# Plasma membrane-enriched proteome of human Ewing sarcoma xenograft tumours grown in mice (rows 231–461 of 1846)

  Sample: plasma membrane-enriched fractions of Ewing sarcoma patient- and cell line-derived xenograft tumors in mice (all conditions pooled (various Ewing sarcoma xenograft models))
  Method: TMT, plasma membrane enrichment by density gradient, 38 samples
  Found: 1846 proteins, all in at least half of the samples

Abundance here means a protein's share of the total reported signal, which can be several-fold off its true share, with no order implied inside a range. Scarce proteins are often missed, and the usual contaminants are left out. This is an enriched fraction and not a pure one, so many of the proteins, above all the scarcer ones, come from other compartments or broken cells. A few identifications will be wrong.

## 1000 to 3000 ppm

| Gene | Name |
| --- | --- |
| DNM1L | Dynamin-1-like protein |
| GDI2 | Rab GDP dissociation inhibitor beta |
| GNAS | Guanine nucleotide-binding protein G(s) subunit alpha isoforms XLas |
| HADHA | Trifunctional enzyme subunit alpha, mitochondrial |
| HNRNPU | Heterogeneous nuclear ribonucleoprotein U |
| IMMT | MICOS complex subunit MIC60 |
| ITGA5 | Integrin alpha-5 |
| JUP | Junction plakoglobin |
| KIRREL1 | Kin of IRRE-like protein 1 |
| MSN | Moesin |
| MYL12B | Myosin regulatory light chain 12B |
| NASP | Nuclear autoantigenic sperm protein |
| PGK1 | Phosphoglycerate kinase 1 |
| PGRMC1 | Membrane-associated progesterone receptor component 1 |
| PHB1 | Prohibitin 1 |
| PLIN3 | Perilipin-3 |
| RAB14 | Ras-related protein Rab-14 |
| S100A11 | Protein S100-A11 |
| SACM1L | Phosphatidylinositol-3-phosphatase SAC1 |
| SLC4A7 | Sodium bicarbonate cotransporter 3 |

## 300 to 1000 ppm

| Gene name | Description |
| --- | --- |
| AARS1 | Alanine--tRNA ligase, cytoplasmic |
| ABCB6 | ATP-binding cassette sub-family B member 6 |
| ACSL3 | Fatty acid CoA ligase Acsl3 |
| ADGRG2 | Adhesion G-protein coupled receptor G2 |
| ALDH3A2 | Aldehyde dehydrogenase family 3 member A2 |
| ALG5 | Dolichyl-phosphate beta-glucosyltransferase |
| ALPL | Alkaline phosphatase, tissue-nonspecific isozyme |
| ANP32A | Acidic leucine-rich nuclear phosphoprotein 32 family member A |
| AP2A2 | AP-2 complex subunit alpha-2 |
| AP2B1 | AP-2 complex subunit beta |
| APMAP | Adipocyte plasma membrane-associated protein |
| ARF3 | ADP-ribosylation factor 3 |
| ARF5 | ADP-ribosylation factor 5 |
| ARL15 | ADP-ribosylation factor-like protein 15 |
| ARL8B | ADP-ribosylation factor-like protein 8B |
| ATIC | Bifunctional purine biosynthesis protein ATIC |
| ATL2 | Atlastin-2 |
| ATP2B1 | Plasma membrane calcium-transporting ATPase 1 |
| ATP6V0A1 | V-type proton ATPase 116 kDa subunit a 1 |
| ATP6V0D1 | V-type proton ATPase subunit d 1 |
| ATP6V1A | V-type proton ATPase catalytic subunit A |
| ATP6V1C1 | V-type proton ATPase subunit C 1 |
| ATP6V1E1 | V-type proton ATPase subunit E 1 |
| ATXN10 | Ataxin-10 |
| B2M | Beta-2-microglobulin |
| C1QBP | Complement component 1 Q subcomponent-binding protein, mitochondrial |
| CACYBP | Calcyclin-binding protein |
| CADM1 | Cell adhesion molecule 1 |
| CAPN1 | Calpain-1 catalytic subunit |
| CCDC47 | PAT complex subunit CCDC47 |
| CD109 | CD109 antigen |
| CD44 | CD44 antigen |
| CD47 | Leukocyte surface antigen CD47 |
| CD81 | CD81 antigen |
| CD99 | CD99 antigen |
| CDK5RAP3 | CDK5 regulatory subunit-associated protein 3 |
| CKAP5 | Cytoskeleton-associated protein 5 |
| CKB | Creatine kinase B-type |
| CLMP | CXADR-like membrane protein |
| CNNM3 | Metal transporter CNNM3 |
| CNP | 2',3'-cyclic-nucleotide 3'-phosphodiesterase |
| COPA | Coatomer subunit alpha |
| CRABP1 | Cellular retinoic acid-binding protein 1 |
| CSRP1 | Cysteine and glycine-rich protein 1 |
| CYP51A1 | Lanosterol 14-alpha demethylase |
| DAAM2 | Disheveled-associated activator of morphogenesis 2 |
| DAG1 | Dystroglycan 1 |
| DBN1 | Drebrin |
| DCTN1 | Dynactin subunit 1 |
| DDAH2 | Putative hydrolase DDAH2 |
| DNAJC5 | DnaJ homolog subfamily C member 5 |
| EEF1B2 | Elongation factor 1-beta |
| EEF1G | Elongation factor 1-gamma |
| EIF2S3 | Eukaryotic translation initiation factor 2 subunit 3 |
| EIF3B | Eukaryotic translation initiation factor 3 subunit B |
| EIF4G1 | Eukaryotic translation initiation factor 4 gamma 1 |
| EIF5B | Eukaryotic translation initiation factor 5B |
| EMC1 | ER membrane protein complex subunit 1 |
| EPRS1 | Bifunctional glutamate/proline--tRNA ligase |
| ERBIN | Erbin |
| ERLIN1 | Erlin-1 |
| FCGRT | IgG receptor FcRn large subunit p51 |
| FDFT1 | Squalene synthase |
| FH | Fumarate hydratase, mitochondrial |
| FKBP4 | Peptidyl-prolyl cis-trans isomerase FKBP4 |
| GALNT2 | Polypeptide N-acetylgalactosaminyltransferase 2 |
| GNA11 | Guanine nucleotide-binding protein subunit alpha-11 |
| GNA13 | Guanine nucleotide-binding protein subunit alpha-13 |
| GNAI1 | Guanine nucleotide-binding protein G(i) subunit alpha-1 |
| GNB2 | Guanine nucleotide-binding protein G(I)/G(S)/G(T) subunit beta-2 |
| GNB4 | Guanine nucleotide-binding protein subunit beta-4 |
| GTF2I | General transcription factor II-I |
| H2BC18 | Histone H2B type 2-F |
| H3C1 | Histone H3.1 |
| HACD3 | Very-long-chain (3R)-3-hydroxyacyl-CoA dehydratase 3 |
| HLA-B | HLA class I histocompatibility antigen, B alpha chain |
| HMGB3 | High mobility group protein B3 |
| HMOX2 | Heme oxygenase 2 |
| HNRNPA1 | Heterogeneous nuclear ribonucleoprotein A1 |
| HNRNPM | Heterogeneous nuclear ribonucleoprotein M |
| HSPA4 | Heat shock 70 kDa protein 4 |
| HUWE1 | E3 ubiquitin-protein ligase HUWE1 |
| ILF2 | Interleukin enhancer-binding factor 2 |
| ILF3 | Interleukin enhancer-binding factor 3 |
| INSR | Insulin receptor |
| ITGA1 | Integrin alpha-1 |
| ITGA6 | Integrin alpha-6 |
| JAM3 | Junctional adhesion molecule C |
| KDSR | 3-ketodihydrosphingosine reductase |
| KIDINS220 | Kinase D-interacting substrate of 220 kDa |
| KIF5B | Kinesin-1 heavy chain |
| LARS1 | Leucine--tRNA ligase, cytoplasmic |
| LBR | Delta(14)-sterol reductase LBR |
| LCP1 | Plastin-2 |
| LMNB1 | Lamin-B1 |
| LNPK | Endoplasmic reticulum junction formation protein lunapark |
| LPCAT1 | Lysophosphatidylcholine acyltransferase 1 |
| LRPPRC | Leucine-rich PPR motif-containing protein, mitochondrial |
| LSAMP | Limbic system-associated membrane protein |
| MARCKSL1 | MARCKS-related protein |
| MCAM | Cell surface glycoprotein MUC18 |
| MDH1 | Malate dehydrogenase, cytoplasmic |
| MLEC | Malectin |
| MPZ | Myelin protein P0 |
| MPZL1 | Myelin protein zero-like protein 1 |
| MYL6 | Myosin light polypeptide 6 |
| MYO1B | Unconventional myosin-Ib |
| MYO1C | Unconventional myosin-Ic |
| MYO1D | Unconventional myosin-Id |
| NAPA | Alpha-soluble NSF attachment protein |
| NARS1 | Asparagine--tRNA ligase, cytoplasmic |
| NME1 | Nucleoside diphosphate kinase A |
| NRAS | GTPase NRas |
| NSDHL | Sterol-4-alpha-carboxylate 3-dehydrogenase, decarboxylating |
| NUCB1 | Nucleobindin-1 |
| NUDC | Nuclear migration protein nudC |
| NUMA1 | Nuclear mitotic apparatus protein 1 |
| PABPC1 | Polyadenylate-binding protein 1 |
| PALS2 | Protein PALS2 |
| PARK7 | Parkinson disease protein 7 |
| PCYOX1 | Prenylcysteine oxidase 1 |
| PEBP1 | Phosphatidylethanolamine-binding protein 1 |
| PGD | 6-phosphogluconate dehydrogenase, decarboxylating |
| PHB2 | Prohibitin-2 |
| PRDX1 | Peroxiredoxin-1 |
| PRKACA | cAMP-dependent protein kinase catalytic subunit alpha |
| PRKCSH | Glucosidase 2 subunit beta |
| PRMT1 | Protein arginine N-methyltransferase 1 |
| PSMD1 | 26S proteasome non-ATPase regulatory subunit 1 |
| PSME1 | Proteasome activator complex subunit 1 |
| PSME3 | Proteasome activator complex subunit 3 |
| PTBP1 | Polypyrimidine tract-binding protein 1 |
| PTGFRN | Prostaglandin F2 receptor negative regulator |
| PTMS | Parathymosin |
| PTPRS | Receptor-type tyrosine-protein phosphatase S |
| RAB11B | Ras-related protein Rab-11B |
| RAB18 | Ras-related protein Rab-18 |
| RAB1A | Ras-related protein Rab-1A |
| RAB2A | Ras-related protein Rab-2A |
| RAB5C | Ras-related protein Rab-5C |
| RAB6A | Ras-related protein Rab-6A |
| RAB8A | Ras-related protein Rab-8A |
| RAC1 | Ras-related C3 botulinum toxin substrate 1 |
| RACK1 | Small ribosomal subunit protein RACK1 |
| RANBP1 | Ran-specific GTPase-activating protein |
| RCN2 | Reticulocalbin-2 |
| RDX | Radixin |
| RPL10A | Large ribosomal subunit protein uL1 |
| RPL11 | Large ribosomal subunit protein uL5 |
| RPL18 | Large ribosomal subunit protein eL18 |
| RPL23A | Large ribosomal subunit protein uL23 |
| RPL31 | Large ribosomal subunit protein eL31 |
| RPL35A | Large ribosomal subunit protein eL33 |
| RPL4 | Large ribosomal subunit protein uL4 |
| RPL5 | Large ribosomal subunit protein uL18 |
| RPL7 | Large ribosomal subunit protein uL30 |
| RPL7A | Large ribosomal subunit protein eL8 |
| RPL8 | Large ribosomal subunit protein uL2 |
| RPLP2 | Large ribosomal subunit protein P2 |
| RPS27A | Ubiquitin-ribosomal protein eS31 fusion protein |
| RPS3 | Small ribosomal subunit protein uS3 |
| RPS3A | Small ribosomal subunit protein eS1 |
| RPS4X | Small ribosomal subunit protein eS4, X isoform |
| RPS8 | Small ribosomal subunit protein eS8 |
| RTN4 | Reticulon-4 |
| SAR1A | Small COPII coat GTPase SAR1A |
| SCAMP3 | Secretory carrier-associated membrane protein 3 |
| SEC22B | Vesicle-trafficking protein SEC22b |
| SEC63 | Translocation protein SEC63 homolog |
| SEPTIN2 | Septin-2 |
| SEPTIN6 | Septin-6 |
| SET | Protein SET |
| SFPQ | Splicing factor, proline- and glutamine-rich |
| SIRPA | Tyrosine-protein phosphatase non-receptor type substrate 1 |
| SKP1 | S-phase kinase-associated protein 1 |
| SLC12A2 | Solute carrier family 12 member 2 |
| SLC16A3 | Monocarboxylate transporter 4 |
| SLC2A1 | Solute carrier family 2, facilitated glucose transporter member 1 |
| SLC30A1 | Proton-coupled zinc antiporter SLC30A1 |
| SLC39A14 | Metal cation symporter ZIP14 |
| SLC4A2 | Anion exchange protein 2 |
| SLC5A6 | Sodium-dependent multivitamin transporter |
| SMC2 | Structural maintenance of chromosomes protein 2 |
| SORD | Sorbitol dehydrogenase |
| SPCS2 | Signal peptidase complex subunit 2 |
| SRPRB | Signal recognition particle receptor subunit beta |
| SSR1 | Translocon-associated protein subunit alpha |
| ST13 | Hsc70-interacting protein |
| STX2 | Syntaxin-2 |
| SUGT1 | Protein SGT1 homolog |
| SURF4 | Surfeit locus protein 4 |
| SYNCRIP | Heterogeneous nuclear ribonucleoprotein Q |
| TECR | Very-long-chain enoyl-CoA reductase |
| TM9SF3 | Transmembrane 9 superfamily member 3 |
| TMED5 | Transmembrane emp24 domain-containing protein 5 |
| TMED9 | Transmembrane emp24 domain-containing protein 9 |
| TMPO | Lamina-associated polypeptide 2, isoform alpha |
| TMX3 | Protein disulfide-isomerase TMX3 |
| TOMM70 | Mitochondrial import receptor subunit TOM70 |
| TPI1 | Triosephosphate isomerase |
| UFL1 | E3 UFM1-protein ligase 1 |
| UGGT1 | UDP-glucose:glycoprotein glucosyltransferase 1 |
| UGT3A2 | UDP-glucuronosyltransferase 3A2 |
| UQCRC1 | Cytochrome b-c1 complex subunit 1, mitochondrial |
| USO1 | General vesicular transport factor p115 |
| VAPB | Vesicle-associated membrane protein-associated protein B/C |
| VCL | Vinculin |
| VDAC2 | Non-selective voltage-gated ion channel VDAC2 |
| XPO5 | Exportin-5 |
| YWHAB | 14-3-3 protein beta/alpha |
| ZDHHC5 | Palmitoyltransferase ZDHHC5 |